== rplK (Large ribosomal subunit protein uL11), Vibrio cholerae [Q9KV34] ==

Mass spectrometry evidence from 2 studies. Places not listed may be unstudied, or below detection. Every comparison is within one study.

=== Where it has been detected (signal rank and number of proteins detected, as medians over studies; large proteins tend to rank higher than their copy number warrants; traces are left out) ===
- cultured cells	no. 49 of 2200 (1 study)

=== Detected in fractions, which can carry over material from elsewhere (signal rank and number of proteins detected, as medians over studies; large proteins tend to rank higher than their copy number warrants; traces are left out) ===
- cultured cells, membranes	no. 300 of 1700 (1 study)

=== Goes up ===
- luxO and hapR double knockout vs luxO knockout — Vibrio cholerae cells — 1.6x (n=4)

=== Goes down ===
- rpoN knockout vs wild type — Vibrio cholerae cells — 1.4x (n=4)
- luxO knockout vs wild type — Vibrio cholerae cells — 1.5x (n=4)